# Stress-induced protein sti1 (TCDM_07494) in Trypanosoma cruzi

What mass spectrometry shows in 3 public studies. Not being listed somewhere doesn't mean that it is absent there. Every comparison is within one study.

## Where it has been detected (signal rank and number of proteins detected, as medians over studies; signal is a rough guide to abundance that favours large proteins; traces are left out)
- cultured cells (Trypanosoma cruzi with Rattus norvegicus)  no. 44 of 3100 (1 study)
- cultured cells  no. 110 of 3200 (3 studies, 89 to 320)
- cultured cells  no. 400 of 1900 (1 study)

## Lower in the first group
- Trypanosoma cruzi Sylvio X10 metacyclic trypomastigotes purified from culture vs Trypanosoma cruzi Sylvio X10 epimastigotes from axenic culture | metacyclic trypomastigotes vs epimastigotes | 1.7-fold (n=4)